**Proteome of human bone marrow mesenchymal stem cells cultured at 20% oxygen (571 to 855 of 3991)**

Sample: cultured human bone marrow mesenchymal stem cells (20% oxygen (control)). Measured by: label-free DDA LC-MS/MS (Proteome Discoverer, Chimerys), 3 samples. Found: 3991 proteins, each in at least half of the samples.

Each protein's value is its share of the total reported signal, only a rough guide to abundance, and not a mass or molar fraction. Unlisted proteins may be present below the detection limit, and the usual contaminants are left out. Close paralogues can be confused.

Gene	Protein id	Protein	Abundance (%)
SF3B1	O75533	Splicing factor 3B subunit 1	0.026
SNRNP200	O75643	U5 small nuclear ribonucleoprotein 200 kDa helicase	0.026
MAP1A	P78559	Microtubule-associated protein 1A	0.026
GFPT1	Q06210	Glutamine--fructose-6-phosphate aminotransferase [isomerizing] 1	0.026
BLVRA	P53004	Biliverdin reductase A	0.025
TBCA	O75347	Tubulin-specific chaperone A	0.025
KARS1	Q15046	Lysine--tRNA ligase	0.025
PGM3	O95394	Phosphoacetylglucosamine mutase	0.025
USP14	P54578	Ubiquitin carboxyl-terminal hydrolase 14	0.025
UBE2N	P61088	Ubiquitin-conjugating enzyme E2 N	0.025
NAP1L1	P55209	Nucleosome assembly protein 1-like 1	0.025
CALM3	P0DP25	Calmodulin-3	0.025
CBR1	P16152	Carbonyl reductase [NADPH] 1	0.025
ADH5	P11766	Alcohol dehydrogenase class-3	0.025
RPS17	P08708	Small ribosomal subunit protein eS17	0.025
USP5	P45974	Ubiquitin carboxyl-terminal hydrolase 5	0.025
AP2M1	Q96CW1	AP-2 complex subunit mu	0.025
RPL23A	P62750	Large ribosomal subunit protein uL23	0.025
HNRNPL	P14866	Heterogeneous nuclear ribonucleoprotein L	0.025
YARS1	P54577	Tyrosine--tRNA ligase, cytoplasmic	0.025
TPM3	P06753	Tropomyosin alpha-3 chain	0.025
CUL4B	Q13620	Cullin-4B	0.025
SNX9	Q9Y5X1	Sorting nexin-9	0.024
NCKAP1	Q9Y2A7	Nck-associated protein 1	0.024
RNPEP	Q9H4A4	Aminopeptidase B	0.024
ALCAM	Q13740	CD166 antigen	0.024
EHD1	Q9H4M9	EH domain-containing protein 1	0.024
TMX3	Q96JJ7	Protein disulfide-isomerase TMX3	0.024
PSMD12	O00232	26S proteasome non-ATPase regulatory subunit 12	0.024
NSUN5	Q96P11	28S rRNA (cytosine-C(5))-methyltransferase	0.024
CTSZ	Q9UBR2	Cathepsin Z	0.024
ATP5PB	P24539	ATP synthase peripheral stalk subunit b, mitochondrial	0.024
PSMB5	P28074	Proteasome subunit beta type-5	0.024
ANXA7	P20073	Annexin A7	0.024
FKBP1A	P62942	Peptidyl-prolyl cis-trans isomerase FKBP1A	0.024
AKAP12	Q02952	A-kinase anchor protein 12	0.024
SQOR	Q9Y6N5	Sulfide:quinone oxidoreductase, mitochondrial	0.024
STRAP	Q9Y3F4	Serine-threonine kinase receptor-associated protein	0.024
SRSF7	Q16629	Serine/arginine-rich splicing factor 7	0.024
IKBIP	Q70UQ0	Inhibitor of nuclear factor kappa-B kinase-interacting protein	0.024
SERPINB6	P35237	Serpin B6	0.024
RAB10	P61026	Ras-related protein Rab-10	0.024
SEC23IP	Q9Y6Y8	SEC23-interacting protein	0.024
COPE	O14579	Coatomer subunit epsilon	0.024
RDH11	Q8TC12	Retinol dehydrogenase 11	0.024
EEA1	Q15075	Early endosome antigen 1	0.024
LRRC47	Q8N1G4	Leucine-rich repeat-containing protein 47	0.023
SPECC1L	Q69YQ0	Cytospin-A	0.023
STT3B	Q8TCJ2	Dolichyl-diphosphooligosaccharide--protein glycosyltransferase subunit STT3B	0.023
LAMP1	P11279	Lysosome-associated membrane glycoprotein 1	0.023
LMAN2	Q12907	Vesicular integral-membrane protein VIP36	0.023
RPL17	P18621	Large ribosomal subunit protein uL22	0.023
UAP1	Q16222	UDP-N-acetylhexosamine pyrophosphorylase	0.023
RPS12	P25398	Small ribosomal subunit protein eS12	0.023
PHGDH	O43175	D-3-phosphoglycerate dehydrogenase	0.023
CAT	P04040	Catalase	0.023
FUBP1	Q96AE4	Far upstream element-binding protein 1	0.023
GSS	P48637	Glutathione synthetase	0.023
PPA1	Q15181	Inorganic pyrophosphatase	0.023
PSMA4	P25789	Proteasome subunit alpha type-4	0.023
RAB5C	P51148	Ras-related protein Rab-5C	0.023
SF3A1	Q15459	Splicing factor 3A subunit 1	0.023
MRC2	Q9UBG0	C-type mannose receptor 2	0.023
FKBP3	Q00688	Peptidyl-prolyl cis-trans isomerase FKBP3	0.023
OLA1	Q9NTK5	Obg-like ATPase 1	0.023
MPRIP	Q6WCQ1	Myosin phosphatase Rho-interacting protein	0.022
KHDRBS1	Q07666	KH domain-containing, RNA-binding, signal transduction-associated protein 1	0.022
MYLK	Q15746	Myosin light chain kinase, smooth muscle	0.022
CSDE1	O75534	Cold shock domain-containing protein E1	0.022
UQCRC1	P31930	Cytochrome b-c1 complex subunit 1, mitochondrial	0.022
SOD1	P00441	Superoxide dismutase [Cu-Zn]	0.022
DIABLO	Q9NR28	Diablo IAP-binding mitochondrial protein	0.022
RPL26	P61254	Large ribosomal subunit protein uL24	0.022
NUP155	O75694	Nuclear pore complex protein Nup155	0.022
PSME1	Q06323	Proteasome activator complex subunit 1	0.022
ACACA	Q13085	Acetyl-CoA carboxylase 1	0.022
CNP	P09543	2',3'-cyclic-nucleotide 3'-phosphodiesterase	0.022
SCARB2	Q14108	Lysosome membrane protein 2	0.022
GPX8	Q8TED1	Probable glutathione peroxidase 8	0.022
CLTA	P09496	Clathrin light chain A	0.022
GALNT1	Q10472	Polypeptide N-acetylgalactosaminyltransferase 1	0.022
PSMB6	P28072	Proteasome subunit beta type-6	0.022
AKR1A1	P14550	Aldo-keto reductase family 1 member A1	0.022
DPP3	Q9NY33	Dipeptidyl peptidase 3	0.022
AK2	P54819	Adenylate kinase 2, mitochondrial	0.022
SSR4	P51571	Translocon-associated protein subunit delta	0.022
NARS1	O43776	Asparagine--tRNA ligase, cytoplasmic	0.022
RAB1A	P62820	Ras-related protein Rab-1A	0.022
NAXE	Q8NCW5	NAD(P)H-hydrate epimerase	0.022
ALDH1A3	P47895	Retinaldehyde dehydrogenase 3	0.022
SUMF2	Q8NBJ7	Inactive C-alpha-formylglycine-generating enzyme 2	0.021
GART	P22102	Trifunctional purine biosynthetic protein adenosine-3	0.021
MIF	P14174	Macrophage migration inhibitory factor	0.021
SLC25A6	P12236	ADP/ATP translocase 3	0.021
THY1	P04216	Thy-1 membrane glycoprotein	0.021
NDUFA13	Q9P0J0	NADH dehydrogenase [ubiquinone] 1 alpha subcomplex subunit 13	0.021
ALDOC	P09972	Fructose-bisphosphate aldolase C	0.021
PEPD	P12955	Xaa-Pro dipeptidase	0.021
HUWE1	Q7Z6Z7	E3 ubiquitin-protein ligase HUWE1	0.021
TPD52L2	O43399	Tumor protein D54	0.021
MEAK7	Q6P9B6	MTOR-associated protein MEAK7	0.021
CAPZA1	P52907	F-actin-capping protein subunit alpha-1	0.021
PSMD6	Q15008	26S proteasome non-ATPase regulatory subunit 6	0.021
SRPRB	Q9Y5M8	Signal recognition particle receptor subunit beta	0.021
SNRNP70	P08621	U1 small nuclear ribonucleoprotein 70 kDa	0.021
PABPC4	Q13310	Polyadenylate-binding protein 4	0.021
DST	Q03001	Dystonin	0.021
COPS4	Q9BT78	COP9 signalosome complex subunit 4	0.021
NXN	Q6DKJ4	Nucleoredoxin	0.021
DDX3X	O00571	ATP-dependent RNA helicase DDX3X	0.021
CYCS	P99999	Cytochrome c	0.021
EIF6	P56537	Eukaryotic translation initiation factor 6	0.02
APMAP	Q9HDC9	Adipocyte plasma membrane-associated protein	0.02
OGDH	Q02218	2-oxoglutarate dehydrogenase complex component E1	0.02
YWHAH	Q04917	14-3-3 protein eta	0.02
SMC4	Q9NTJ3	Structural maintenance of chromosomes protein 4	0.02
WASHC5	Q12768	WASH complex subunit 5	0.02
CPNE1	Q99829	Copine-1	0.02
LARS1	Q9P2J5	Leucine--tRNA ligase, cytoplasmic	0.02
ERP44	Q9BS26	Endoplasmic reticulum resident protein 44	0.02
OTUB1	Q96FW1	Ubiquitin thioesterase OTUB1	0.02
PGLS	O95336	6-phosphogluconolactonase	0.02
NSF	P46459	Vesicle-fusing ATPase	0.02
LRPAP1	P30533	Alpha-2-macroglobulin receptor-associated protein	0.02
HSPH1	Q92598	Heat shock protein 105 kDa	0.02
PARVA	Q9NVD7	Alpha-parvin	0.02
SBDS	Q9Y3A5	Ribosome maturation protein SBDS	0.02
CACNA2D1	P54289	Voltage-dependent calcium channel subunit alpha-2/delta-1	0.02
APEX1	P27695	DNA repair nuclease/redox regulator APEX1	0.02
RPS26	P62854	Small ribosomal subunit protein eS26	0.02
BAG2	O95816	BAG family molecular chaperone regulator 2	0.02
HNRNPAB	Q99729	Heterogeneous nuclear ribonucleoprotein A/B	0.02
POLR2B	P30876	DNA-directed RNA polymerase II subunit RPB2	0.02
UCHL1	P09936	Ubiquitin carboxyl-terminal hydrolase isozyme L1	0.019
MAPRE1	Q15691	Microtubule-associated protein RP/EB family member 1	0.019
TGFBI	Q15582	Transforming growth factor-beta-induced protein ig-h3	0.019
S100A10	P60903	Protein S100-A10	0.019
RPL36	Q9Y3U8	Large ribosomal subunit protein eL36	0.019
RSL1D1	O76021	Ribosomal L1 domain-containing protein 1	0.019
HINT1	P49773	Adenosine 5'-monophosphoramidase HINT1	0.019
SCP2	P22307	Sterol carrier protein 2	0.019
UPF1	Q92900	Regulator of nonsense transcripts 1	0.019
FAM114A1	Q8IWE2	Protein NOXP20	0.019
PSMD5	Q16401	26S proteasome non-ATPase regulatory subunit 5	0.019
CAD	P27708	Multifunctional protein CAD	0.019
SERPINE1	P05121	Plasminogen activator inhibitor 1	0.019
ALDH1L2	Q3SY69	Mitochondrial 10-formyltetrahydrofolate dehydrogenase	0.019
FAP	Q12884	Prolyl endopeptidase FAP	0.019
EML4	Q9HC35	Echinoderm microtubule-associated protein-like 4	0.019
NMT2	O60551	Glycylpeptide N-tetradecanoyltransferase 2	0.019
GRHPR	Q9UBQ7	Glyoxylate reductase/hydroxypyruvate reductase	0.019
RPS6KA4	O75676	Ribosomal protein S6 kinase alpha-4	0.019
CPT1A	P50416	Carnitine O-palmitoyltransferase 1, liver isoform	0.019
NDUFS1	P28331	NADH-ubiquinone oxidoreductase 75 kDa subunit, mitochondrial	0.018
EDC4	Q6P2E9	Enhancer of mRNA-decapping protein 4	0.018
P3H3	Q8IVL6	Prolyl 3-hydroxylase 3	0.018
TUBA3D	P0DPH8	Tubulin alpha-3D chain	0.018
DYNC1I2	Q13409	Cytoplasmic dynein 1 intermediate chain 2	0.018
RTRAF	Q9Y224	RNA transcription, translation and transport factor protein	0.018
ACSL4	O60488	Long-chain-fatty-acid--CoA ligase 4	0.018
EIF4A3	P38919	Eukaryotic initiation factor 4A-III	0.018
ADD1	P35611	Alpha-adducin	0.018
RECQL	P46063	ATP-dependent DNA helicase Q1	0.018
GOT1	P17174	Aspartate aminotransferase, cytoplasmic	0.018
TOP1	P11387	DNA topoisomerase 1	0.018
ENO2	P09104	Gamma-enolase	0.018
RAB3GAP1	Q15042	Rab3 GTPase-activating protein catalytic subunit	0.018
APRT	P07741	Adenine phosphoribosyltransferase	0.018
STOML2	Q9UJZ1	Stomatin-like protein 2, mitochondrial	0.018
COX5B	P10606	Cytochrome c oxidase subunit 5B, mitochondrial	0.018
CSTB	P04080	Cystatin-B	0.018
GOLGA3	Q08378	Golgin subfamily A member 3	0.018
CTHRC1	Q96CG8	Collagen triple helix repeat-containing protein 1	0.018
AKR7A2	O43488	Aflatoxin B1 aldehyde reductase member 2	0.017
NANS	Q9NR45	N-acetylneuraminate-9-phosphate synthase	0.017
UFL1	O94874	E3 UFM1-protein ligase 1	0.017
EIF3F	O00303	Eukaryotic translation initiation factor 3 subunit F	0.017
PML	P29590	Protein PML	0.017
CPNE3	O75131	Copine-3	0.017
RPL30	P62888	Large ribosomal subunit protein eL30	0.017
SSBP1	Q04837	Single-stranded DNA-binding protein, mitochondrial	0.017
TPP2	P29144	Tripeptidyl-peptidase 2	0.017
TCERG1	O14776	Transcription elongation regulator 1	0.017
ENDOD1	O94919	Endonuclease domain-containing 1 protein	0.017
UBR4	Q5T4S7	E3 ubiquitin-protein ligase UBR4	0.017
ECI2	O75521	Enoyl-CoA delta isomerase 2	0.017
FBL	P22087	rRNA 2'-O-methyltransferase fibrillarin	0.017
GMPS	P49915	GMP synthase [glutamine-hydrolyzing]	0.017
LHPP	Q9H008	Phospholysine phosphohistidine inorganic pyrophosphate phosphatase	0.017
AKR1B1	P15121	Aldo-keto reductase family 1 member B1	0.017
GLO1	Q04760	Lactoylglutathione lyase	0.017
SF1	Q15637	Splicing factor 1	0.017
PAFAH1B2	P68402	Platelet-activating factor acetylhydrolase IB subunit alpha2	0.017
PAPSS1	O43252	Bifunctional 3'-phosphoadenosine 5'-phosphosulfate synthase 1	0.017
CMPK1	P30085	UMP-CMP kinase	0.017
SKIC3	Q6PGP7	Superkiller complex protein 3	0.017
TM9SF2	Q99805	Transmembrane 9 superfamily member 2	0.017
OXCT1	P55809	Succinyl-CoA:3-ketoacid coenzyme A transferase 1, mitochondrial	0.017
PCBP1	Q15365	Poly(rC)-binding protein 1	0.017
RPL27A	P46776	Large ribosomal subunit protein uL15	0.017
PYGL	P06737	Glycogen phosphorylase, liver form	0.016
DDX46	Q7L014	Probable ATP-dependent RNA helicase DDX46	0.016
SH3GLB1	Q9Y371	Endophilin-B1	0.016
NAA15	Q9BXJ9	N-alpha-acetyltransferase 15, NatA auxiliary subunit	0.016
NDUFS2	O75306	NADH dehydrogenase [ubiquinone] iron-sulfur protein 2, mitochondrial	0.016
LRRC40	Q9H9A6	Leucine-rich repeat-containing protein 40	0.016
GALNT2	Q10471	Polypeptide N-acetylgalactosaminyltransferase 2	0.016
PPP1R7	Q15435	Protein phosphatase 1 regulatory subunit 7	0.016
H6PD	O95479	GDH/6PGL endoplasmic bifunctional protein	0.016
ELAVL1	Q15717	ELAV-like protein 1	0.016
AP3B1	O00203	AP-3 complex subunit beta-1	0.016
G3BP1	Q13283	Ras GTPase-activating protein-binding protein 1	0.016
HNRNPUL2	Q1KMD3	Heterogeneous nuclear ribonucleoprotein U-like protein 2	0.016
KDM1A	O60341	Lysine-specific histone demethylase 1A	0.016
SRSF2	Q01130	Serine/arginine-rich splicing factor 2	0.016
ATP1B3	P54709	Sodium/potassium-transporting ATPase subunit beta-3	0.016
METTL13	Q8N6R0	eEF1A lysine and N-terminal methyltransferase	0.016
ARF4	P18085	ADP-ribosylation factor 4	0.016
LARP1	Q6PKG0	La-related protein 1	0.016
RPS24	P62847	Small ribosomal subunit protein eS24	0.016
FAM120A	Q9NZB2	Constitutive coactivator of PPAR-gamma-like protein 1	0.016
RO60	P10155	RNA-binding protein RO60	0.016
ETF1	P62495	Eukaryotic peptide chain release factor subunit 1	0.016
RHOA	P61586	Transforming protein RhoA	0.016
PFDN5	Q99471	Prefoldin subunit 5	0.016
ACO1	P21399	Cytoplasmic aconitate hydratase	0.016
NOP56	O00567	Nucleolar protein 56	0.016
ECHS1	P30084	Enoyl-CoA hydratase, mitochondrial	0.016
EHD4	Q9H223	EH domain-containing protein 4	0.016
COL3A1	P02461	Collagen alpha-1(III) chain	0.016
ARL6IP5	O75915	PRA1 family protein 3	0.016
MAPK3	P27361	Mitogen-activated protein kinase 3	0.016
SUCLG2	Q96I99	Succinate--CoA ligase [GDP-forming] subunit beta, mitochondrial	0.016
SRP68	Q9UHB9	Signal recognition particle subunit SRP68	0.016
PDLIM7	Q9NR12	PDZ and LIM domain protein 7	0.016
LAMB1	P07942	Laminin subunit beta-1	0.015
MT-CO2	P00403	Cytochrome c oxidase subunit 2	0.015
SNX6	Q9UNH7	Sorting nexin-6	0.015
ATP5MG	O75964	ATP synthase F(0) complex subunit g, mitochondrial	0.015
SH3GL1	Q99961	Endophilin-A2	0.015
XPO1	O14980	Exportin-1	0.015
BTF3	P20290	Transcription factor BTF3	0.015
HP1BP3	Q5SSJ5	Heterochromatin protein 1-binding protein 3	0.015
PGRMC2	O15173	Membrane-associated progesterone receptor component 2	0.015
LTA4H	P09960	Leukotriene A-4 hydrolase	0.015
PICALM	Q13492	Phosphatidylinositol-binding clathrin assembly protein	0.015
TRAP1	Q12931	Heat shock protein 75 kDa, mitochondrial	0.015
XPNPEP1	Q9NQW7	Xaa-Pro aminopeptidase 1	0.015
RAB2A	P61019	Ras-related protein Rab-2A	0.015
RHOC	P08134	Rho-related GTP-binding protein RhoC	0.015
GALE	Q14376	UDP-glucose 4-epimerase	0.015
RAC1	P63000	Ras-related C3 botulinum toxin substrate 1	0.015
CARS1	P49589	Cysteine--tRNA ligase, cytoplasmic	0.015
NUTF2	P61970	Nuclear transport factor 2	0.015
MYL9	P24844	Myosin regulatory light polypeptide 9	0.015
RANBP1	P43487	Ran-specific GTPase-activating protein	0.015
FLOT2	Q14254	Flotillin-2	0.015
SLC3A2	P08195	Amino acid transporter heavy chain SLC3A2	0.015
COX5A	P20674	Cytochrome c oxidase subunit 5A, mitochondrial	0.015
ACTR1A	P61163	Alpha-centractin	0.015
TWF1	Q12792	Twinfilin-1	0.015
PPP1R12A	O14974	Protein phosphatase 1 regulatory subunit 12A	0.015
ITGA11	Q9UKX5	Integrin alpha-11	0.015
LIMA1	Q9UHB6	LIM domain and actin-binding protein 1	0.015
PMVK	Q15126	Phosphomevalonate kinase	0.015
SDHB	P21912	Succinate dehydrogenase [ubiquinone] iron-sulfur subunit, mitochondrial	0.015
ATP6V1H	Q9UI12	V-type proton ATPase subunit H	0.015
TMEM214	Q6NUQ4	Transmembrane protein 214	0.015
YBX1	P67809	Y-box-binding protein 1	0.015
SPTLC1	O15269	Serine palmitoyltransferase 1	0.015
PRMT5	O14744	Protein arginine N-methyltransferase 5	0.015
EMC1	Q8N766	ER membrane protein complex subunit 1	0.015
NAGK	Q9UJ70	N-acetyl-D-glucosamine kinase	0.015
TSN	Q15631	Translin	0.015
SRP54	P61011	Signal recognition particle subunit SRP54	0.015
RANGAP1	P46060	Ran GTPase-activating protein 1	0.015
LMF2	Q9BU23	Lipase maturation factor 2	0.015
ERO1A	Q96HE7	ERO1-like protein alpha	0.015
AMPD2	Q01433	AMP deaminase 2	0.015
ZYX	Q15942	Zyxin	0.015
VASP	P50552	Vasodilator-stimulated phosphoprotein	0.015
PSMD8	P48556	26S proteasome non-ATPase regulatory subunit 8	0.015
SEC24D	O94855	Protein transport protein Sec24D	0.014
ITCH	Q96J02	E3 ubiquitin-protein ligase Itchy homolog	0.014
SLC25A5	P05141	ADP/ATP translocase 2	0.014